## Protein composition of plain wheat bread leavened with baker's yeast [1-225 of 1351]

Plain bread is made from wheat flour fermented by Saccharomyces cerevisiae before baking. Slices of bread were digested whole, and their proteins were matched against wheat and yeast proteomes.

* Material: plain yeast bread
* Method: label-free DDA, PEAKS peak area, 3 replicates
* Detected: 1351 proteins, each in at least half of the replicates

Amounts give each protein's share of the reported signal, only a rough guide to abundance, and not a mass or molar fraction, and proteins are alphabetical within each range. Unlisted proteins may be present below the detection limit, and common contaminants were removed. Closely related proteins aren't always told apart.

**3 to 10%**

| id | name |
| --- | --- |
| CFC21_010342 | Cupin type-1 domain-containing protein |
| CFC21_046079 | Bifunctional inhibitor/plant lipid transfer protein/seed storage helical domain-containing protein |
| CFC21_063275 | Bifunctional inhibitor/plant lipid transfer protein/seed storage helical domain-containing protein |
| GLU-1D-1D | Glutenin, high molecular weight subunit DX5 |
| IMA1 | Alpha-amylase inhibitor 0.28 |
| P08488 | Glutenin, high molecular weight subunit 12 |
| P16159 | Alpha-amylase/trypsin inhibitor CM16 |
| P16851 | Alpha-amylase/trypsin inhibitor CM2 |

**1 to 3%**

| gene | description | organism |
| --- | --- | --- |
| CFC21_063274 | Bifunctional inhibitor/plant lipid transfer protein/seed storage helical domain-containing protein | Triticum aestivum |
| CFC21_085772 | Bifunctional inhibitor/plant lipid transfer protein/seed storage helical domain-containing protein | Triticum aestivum |
| CFC21_099966 | Beta-amylase | Triticum aestivum |
| CFC21_106665 | Bifunctional inhibitor/plant lipid transfer protein/seed storage helical domain-containing protein | Triticum aestivum |
| CFC21_107213 | Bifunctional inhibitor/plant lipid transfer protein/seed storage helical domain-containing protein | Triticum aestivum |
| ENO1 | Enolase 1 | Saccharomyces cerevisiae |
| Glo-3A | Globulin-3A | Triticum aestivum |
| Gsp-1 | GSP-1 Grain Softness Protein | Triticum aestivum |
| PGK1 | Phosphoglycerate kinase | Saccharomyces cerevisiae |
| PINA | Puroindoline-A | Triticum aestivum |
| PINB | Puroindoline-B | Triticum aestivum |
| WAXY | Granule-bound starch synthase 1, chloroplastic/amyloplastic | Triticum aestivum |

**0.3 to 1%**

| id | protein name | organism |
| --- | --- | --- |
| A0A3B5XT99 | Bifunctional inhibitor/plant lipid transfer protein/seed storage helical domain-containing protein | Triticum aestivum |
| AVNLA | Avenin-like a1 | Triticum aestivum |
| CDC19 | Pyruvate kinase 1 | Saccharomyces cerevisiae |
| CFC21_004713 | Bifunctional inhibitor/plant lipid transfer protein/seed storage helical domain-containing protein | Triticum aestivum |
| CFC21_008030 | Globulin 1 | Triticum aestivum |
| CFC21_012926 | Globulin 1 | Triticum aestivum |
| CFC21_024538 | Alpha-amylase/subtilisin inhibitor | Triticum aestivum |
| CFC21_034200 | Bifunctional inhibitor/plant lipid transfer protein/seed storage helical domain-containing protein | Triticum aestivum |
| CFC21_040029 | Bifunctional inhibitor/plant lipid transfer protein/seed storage helical domain-containing protein | Triticum aestivum |
| CFC21_040030 | Dimeric alpha-amylase inhibitor | Triticum aestivum |
| CFC21_059911 | Beta-amylase | Triticum aestivum |
| CFC21_060131 | Cupin type-1 domain-containing protein | Triticum aestivum |
| CFC21_068117 | Cupin type-1 domain-containing protein | Triticum aestivum |
| CFC21_073917 | Cupin type-1 domain-containing protein | Triticum aestivum |
| CFC21_094402 | Peptidase A1 domain-containing protein | Triticum aestivum |
| CFC21_106668 | Bifunctional inhibitor/plant lipid transfer protein/seed storage helical domain-containing protein | Triticum aestivum |
| CyP3 | Peptidyl-prolyl cis-trans isomerase | Triticum aestivum |
| D2KFH1 | Avenin-like a4 | Triticum aestivum |
| D6QZM5 | Avenin-like b8 | Triticum aestivum |
| FBA1 | Fructose-bisphosphate aldolase | Saccharomyces cerevisiae |
| Gli-1 | Gamma gliadin-D2 | Triticum aestivum |
| GPM1 | Phosphoglycerate mutase 1 | Saccharomyces cerevisiae |
| GSP-1b | 15kDa grain softness protein | Triticum aestivum |
| HSP12 | 12 kDa heat shock protein | Saccharomyces cerevisiae |
| ll908 | Gamma gliadin-A3 | Triticum aestivum |
| LOC543413 | Uncharacterized protein | Triticum aestivum |
| P02861 | Glutenin, high molecular weight subunit PC256 | Triticum aestivum |
| P06659 | Gamma-gliadin B | Triticum aestivum |
| P0CZ11 | Avenin-like a7 | Triticum aestivum |
| P10385 | Glutenin, low molecular weight subunit | Triticum aestivum |
| P16315 | Glutenin, low molecular weight subunit PTDUCD1 | Triticum aestivum |
| P16850 | Alpha-amylase/trypsin inhibitor CM1 | Triticum aestivum |
| P93692 | Serpin-Z2B | Triticum aestivum |
| P93693 | Serpin-Z1B | Triticum aestivum |
| PDC1 | Pyruvate decarboxylase isozyme 1 | Saccharomyces cerevisiae |
| PDI3 | Protein disulfide-isomerase | Triticum aestivum |
| TDH2 | Glyceraldehyde-3-phosphate dehydrogenase 2 | Saccharomyces cerevisiae |
| TTHV | Type-5 thionin | Triticum aestivum |

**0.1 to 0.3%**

| gene | name | organism |
| --- | --- | --- |
| A0A3B5Y1F9 | Pyruvate phosphate dikinase | Triticum aestivum |
| ACO1 | Aconitate hydratase, mitochondrial | Saccharomyces cerevisiae |
| ADH1 | Alcohol dehydrogenase 1 | Saccharomyces cerevisiae |
| ALD4 | Potassium-activated aldehyde dehydrogenase, mitochondrial | Saccharomyces cerevisiae |
| ATP1 | ATP synthase subunit alpha, mitochondrial | Saccharomyces cerevisiae |
| AVNLB | Avenin-like b1 | Triticum aestivum |
| CFC21_020496 | Bifunctional inhibitor/plant lipid transfer protein/seed storage helical domain-containing protein | Triticum aestivum |
| CFC21_024119 | Peroxidase | Triticum aestivum |
| CFC21_024976 | Histone H4 | Triticum aestivum |
| CFC21_037544 | Methanethiol oxidase | Triticum aestivum |
| CFC21_055003 | Peroxidase | Triticum aestivum |
| CFC21_055390 | Bifunctional inhibitor/plant lipid transfer protein/seed storage helical domain-containing protein | Triticum aestivum |
| CFC21_056114 | Cupin type-1 domain-containing protein | Triticum aestivum |
| CFC21_056115 | Cupin type-1 domain-containing protein | Triticum aestivum |
| CFC21_058462 | Bifunctional inhibitor/plant lipid transfer protein/seed storage helical domain-containing protein | Triticum aestivum |
| CFC21_062560 | Bifunctional inhibitor/plant lipid transfer protein/seed storage helical domain-containing protein | Triticum aestivum |
| CFC21_071342 | Oleosin | Triticum aestivum |
| CFC21_074461 | Dihydrolipoamide acetyltransferase component of pyruvate dehydrogenase complex | Triticum aestivum |
| CFC21_095310 | Bifunctional inhibitor/plant lipid transfer protein/seed storage helical domain-containing protein | Triticum aestivum |
| CFC21_095313 | Bifunctional inhibitor/plant lipid transfer protein/seed storage helical domain-containing protein | Triticum aestivum |
| CFC21_100677 | chitinase | Triticum aestivum |
| CFC21_108127 | Serpin domain-containing protein | Triticum aestivum |
| CPR1 | Peptidyl-prolyl cis-trans isomerase | Saccharomyces cerevisiae |
| Gli-D2-15 | Alpha-gliadin | Triticum aestivum |
| Gsp1A | GSP-1 Grain Softness Protein | Triticum aestivum |
| HSP26 | Heat shock protein 26 | Saccharomyces cerevisiae |
| LTP1500 | Non-specific lipid-transfer protein | Triticum aestivum |
| P82900 | Non-specific lipid-transfer protein 2G | Triticum aestivum |
| PR4B | Wheatwin-2 | Triticum aestivum |
| Pur-B1 | Alpha purothionin | Triticum aestivum |
| Q9ST58 | Serpin-Z1C | Triticum aestivum |
| SSA1 | Heat shock protein SSA1 | Saccharomyces cerevisiae |
| TDH1 | Glyceraldehyde-3-phosphate dehydrogenase 1 | Saccharomyces cerevisiae |
| TEF1 | Elongation factor 1-alpha | Triticum aestivum |
| TEF1 | Elongation factor 1-alpha | Saccharomyces cerevisiae |
| THI1.2 | Alpha-2-purothionin | Triticum aestivum |
| TPI1 | Triosephosphate isomerase | Saccharomyces cerevisiae |

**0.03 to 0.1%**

| symbol | name | matched species |
| --- | --- | --- |
| 14R2 | 14-3-3 protein | Triticum aestivum |
| A0A3B5Y316 | Non-specific lipid-transfer protein | Triticum aestivum |
| A0A3B6EEA7 | Triose-phosphate isomerase | Triticum aestivum |
| A0A3B6LJD4 | DUF3700 domain-containing protein | Triticum aestivum |
| A0A3B6U437 | SHSP domain-containing protein | Triticum aestivum |
| ADE16 | Bifunctional purine biosynthesis protein ADE16 | Saccharomyces cerevisiae |
| ATP2 | ATP synthase subunit beta, mitochondrial | Saccharomyces cerevisiae |
| B8YG97 | Avenin-like b11 | Triticum aestivum |
| CAMPLR22A2D_LOCUS2741 | 40S ribosomal protein S8 | Triticum aestivum |
| CFC21_005110 | Histone H2A | Triticum aestivum |
| CFC21_005658 | Uncharacterized protein | Triticum aestivum |
| CFC21_005676 | alanine transaminase | Triticum aestivum |
| CFC21_005863 | 40S ribosomal protein S4 | Triticum aestivum |
| CFC21_006200 | Uncharacterized protein | Triticum aestivum |
| CFC21_007221 | Bowman-Birk serine protease inhibitors family domain-containing protein | Triticum aestivum |
| CFC21_007491 | Bowman-Birk serine protease inhibitors family domain-containing protein | Triticum aestivum |
| CFC21_008651 | Uncharacterized protein | Triticum aestivum |
| CFC21_012388 | Large ribosomal subunit protein uL4 C-terminal domain-containing protein | Triticum aestivum |
| CFC21_015402 | PA domain-containing protein | Triticum aestivum |
| CFC21_015688 | 4-hydroxy-7-methoxy-3-oxo-3 4-dihydro-2H-1 4-benzoxazin-2-yl glucosidebeta-D-glucosidase | Triticum aestivum |
| CFC21_018532 | Oleosin | Triticum aestivum |
| CFC21_023635 | Clp R domain-containing protein | Triticum aestivum |
| CFC21_028305 | Translation elongation factor EF1B beta/delta subunit guanine nucleotide exchange domain-containing protein | Triticum aestivum |
| CFC21_028759 | Sucrose synthase | Triticum aestivum |
| CFC21_042267 | Aspartate aminotransferase | Triticum aestivum |
| CFC21_043277 | Uncharacterized protein | Triticum aestivum |
| CFC21_046993 | UTP--glucose-1-phosphate uridylyltransferase | Triticum aestivum |
| CFC21_047533 | Uncharacterized protein | Triticum aestivum |
| CFC21_051922 | Gamma-interferon-inducible lysosomal thiol reductase | Triticum aestivum |
| CFC21_052694 | Large ribosomal subunit protein uL2 C-terminal domain-containing protein | Triticum aestivum |
| CFC21_052701 | 40S ribosomal protein S16 | Triticum aestivum |
| CFC21_055122 | Acid phosphatase | Triticum aestivum |
| CFC21_060132 | Cupin type-1 domain-containing protein | Triticum aestivum |
| CFC21_061948 | Gamma-interferon-inducible lysosomal thiol reductase | Triticum aestivum |
| CFC21_065464 | 40S ribosomal protein S19 | Triticum aestivum |
| CFC21_069595 | Thaumatin-like protein | Triticum aestivum |
| CFC21_076899 | Non-specific lipid-transfer protein | Triticum aestivum |
| CFC21_078876 | Knottin scorpion toxin-like domain-containing protein | Triticum aestivum |
| CFC21_079484 | SMP domain-containing protein | Triticum aestivum |
| CFC21_079847 | Bifunctional inhibitor/plant lipid transfer protein/seed storage helical domain-containing protein | Triticum aestivum |
| CFC21_080285 | S5 DRBM domain-containing protein | Triticum aestivum |
| CFC21_081785 | Uncharacterized protein | Triticum aestivum |
| CFC21_082325 | Endoglucanase | Triticum aestivum |
| CFC21_086400 | Bifunctional inhibitor/plant lipid transfer protein/seed storage helical domain-containing protein | Triticum aestivum |
| CFC21_088464 | Adenosine kinase | Triticum aestivum |
| CFC21_088765 | Bifunctional inhibitor/plant lipid transfer protein/seed storage helical domain-containing protein | Triticum aestivum |
| CFC21_093225 | Bifunctional inhibitor/plant lipid transfer protein/seed storage helical domain-containing protein | Triticum aestivum |
| CFC21_094390 | Aldehyde dehydrogenase domain-containing protein | Triticum aestivum |
| CFC21_095327 | Bifunctional inhibitor/plant lipid transfer protein/seed storage helical domain-containing protein | Triticum aestivum |
| CFC21_097319 | Uncharacterized protein | Triticum aestivum |
| CFC21_098179 | Glyceraldehyde-3-phosphate dehydrogenase | Triticum aestivum |
| CFC21_100687 | 1 4-alpha-glucan branching enzyme | Triticum aestivum |
| CFC21_101618 | Aldose 1-epimerase | Triticum aestivum |
| CFC21_102315 | Formate dehydrogenase mitochondrial | Triticum aestivum |
| CFC21_102940 | 60S ribosomal protein L13 | Triticum aestivum |
| CFC21_103148 | 60S acidic ribosomal protein P0 | Triticum aestivum |
| CIT1 | Citrate synthase, mitochondrial | Saccharomyces cerevisiae |
| Clo1 | Caleosin | Triticum aestivum |
| Clo2 | Caleosin | Triticum aestivum |
| EFB1 | Elongation factor 1-beta | Saccharomyces cerevisiae |
| EFT1 | Elongation factor 2 | Saccharomyces cerevisiae |
| EM | Em protein | Triticum aestivum |
| FBA14 | Fructose-bisphosphate aldolase | Triticum aestivum |
| FPR1 | FK506-binding protein 1 | Saccharomyces cerevisiae |
| GAPC6 | Glyceraldehyde-3-phosphate dehydrogenase | Triticum aestivum |
| GLK1 | Glucokinase-1 | Saccharomyces cerevisiae |
| GPD1 | Glycerol-3-phosphate dehydrogenase [NAD(+)] 1 | Saccharomyces cerevisiae |
| HBT1 | Protein HBT1 | Saccharomyces cerevisiae |
| HSP104 | Heat shock protein 104 | Saccharomyces cerevisiae |
| HSP60 | Heat shock protein 60, mitochondrial | Saccharomyces cerevisiae |
| HSP82 | ATP-dependent molecular chaperone HSP82 | Saccharomyces cerevisiae |
| HXK1 | Hexokinase-1 | Saccharomyces cerevisiae |
| HYP2 | Eukaryotic translation initiation factor 5A-1 | Saccharomyces cerevisiae |
| ILV5 | Ketol-acid reductoisomerase, mitochondrial | Saccharomyces cerevisiae |
| LOC123056755 | Bowman-Birk serine protease inhibitors family domain-containing protein | Triticum aestivum |
| LOC123061845 | Uncharacterized protein | Triticum aestivum |
| LOC123091791 | TCTP domain-containing protein | Triticum aestivum |
| LOC123148040 | Elongation factor 1-gamma 2 | Triticum aestivum |
| LOC123181082 | Malate dehydrogenase | Triticum aestivum |
| ltp7.1b | Type 2 non specific lipid transfer protein | Triticum aestivum |
| MDH1 | Malate dehydrogenase, mitochondrial | Saccharomyces cerevisiae |
| MET17 | Homocysteine/cysteine synthase | Saccharomyces cerevisiae |
| MET6 | 5-methyltetrahydropteroyltriglutamate--homocysteine methyltransferase | Saccharomyces cerevisiae |
| P04722 | Alpha/beta-gliadin A-II | Triticum aestivum |
| P04729 | Gamma-gliadin B-I | Triticum aestivum |
| P81713 | Bowman-Birk type trypsin inhibitor | Triticum aestivum |
| PDC5 | Pyruvate decarboxylase isozyme 2 | Saccharomyces cerevisiae |
| PDF31 | Defensin | Triticum aestivum |
| PET9 | ADP,ATP carrier protein 2 | Saccharomyces cerevisiae |
| PFP-BETA | Pyrophosphate--fructose 6-phosphate 1-phosphotransferase subunit beta | Triticum aestivum |
| PGI1 | Glucose-6-phosphate isomerase | Saccharomyces cerevisiae |
| POR1 | Non-selective voltage-gated ion channel 1 | Saccharomyces cerevisiae |
| Q9ST57 | Serpin-Z2A | Triticum aestivum |
| RPL12B | Large ribosomal subunit protein uL11B | Saccharomyces cerevisiae |
| RPL17B | Large ribosomal subunit protein uL22B | Saccharomyces cerevisiae |
| RPL4A | Large ribosomal subunit protein uL4A | Saccharomyces cerevisiae |
| RPL8A | Large ribosomal subunit protein eL8A | Saccharomyces cerevisiae |
| RPP0 | Large ribosomal subunit protein uL10 | Saccharomyces cerevisiae |
| RPS0B | Small ribosomal subunit protein uS2B | Saccharomyces cerevisiae |
| RPS11A | Small ribosomal subunit protein uS17A | Saccharomyces cerevisiae |
| RPS17A | Small ribosomal subunit protein eS17A | Saccharomyces cerevisiae |
| RPS19B | Small ribosomal subunit protein eS19B | Saccharomyces cerevisiae |
| RPS1B | Small ribosomal subunit protein eS1B | Saccharomyces cerevisiae |
| RPS3 | Small ribosomal subunit protein uS3 | Saccharomyces cerevisiae |
| RPS6B | Small ribosomal subunit protein eS6B | Saccharomyces cerevisiae |
| SOD1 | Superoxide dismutase [Cu-Zn] | Saccharomyces cerevisiae |
| SSB2 | Ribosome-associated molecular chaperone SSB2 | Saccharomyces cerevisiae |
| SSC1 | Import motor subunit, mitochondrial | Saccharomyces cerevisiae |
| TIF1 | ATP-dependent RNA helicase eIF4A | Saccharomyces cerevisiae |
| wSSII-D | Starch synthase chloroplastic/amyloplastic | Triticum aestivum |
| WZCI | Serpin-Z1A | Triticum aestivum |
| XIPI | Xylanase inhibitor protein 1 | Triticum aestivum |
| YEF3 | Elongation factor 3A | Saccharomyces cerevisiae |

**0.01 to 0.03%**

| gene | name | matched species |
| --- | --- | --- |
| CFC21_005210 | Cupin type-1 domain-containing protein | Triticum aestivum |
| CFC21_012660 | NADP-dependent oxidoreductase domain-containing protein | Triticum aestivum |
| CFC21_039252 | Uncharacterized protein | Triticum aestivum |
| CFC21_042648 | TRASH domain-containing protein | Triticum aestivum |
| CFC21_068556 | rRNA N-glycosylase | Triticum aestivum |
| CFC21_083486 | 60S ribosomal protein L6 | Triticum aestivum |
| CFC21_091305 | Histone H2A | Triticum aestivum |
| CTT1 | Catalase T | Saccharomyces cerevisiae |
| LOC123058581 | UspA domain-containing protein | Triticum aestivum |
| LSP1 | Sphingolipid long chain base-responsive protein LSP1 | Saccharomyces cerevisiae |
| ltp7.1c | Type 2 non specific lipid transfer protein | Triticum aestivum |
| OM45 | Mitochondrial outer membrane protein OM45 | Saccharomyces cerevisiae |
| PIL1 | Sphingolipid long chain base-responsive protein PIL1 | Saccharomyces cerevisiae |
| RPL26A | Large ribosomal subunit protein uL24A | Saccharomyces cerevisiae |
| RPS27B | Small ribosomal subunit protein eS27B | Saccharomyces cerevisiae |
| SIP18 | Protein SIP18 | Saccharomyces cerevisiae |
| STM1 | Suppressor protein STM1 | Saccharomyces cerevisiae |

Wheat gluten proteins (high- and low-molecular-weight glutenins, gliadins), alpha-amylase/trypsin inhibitors, puroindolines and lipid-transfer-family proteins make up most of the top of the list. Yeast proteins detected are mainly glycolytic and fermentative enzymes: enolase, phosphoglycerate kinase, glyceraldehyde-3-phosphate dehydrogenase, pyruvate kinase and pyruvate decarboxylase. The small stress protein HSP12 is also among them.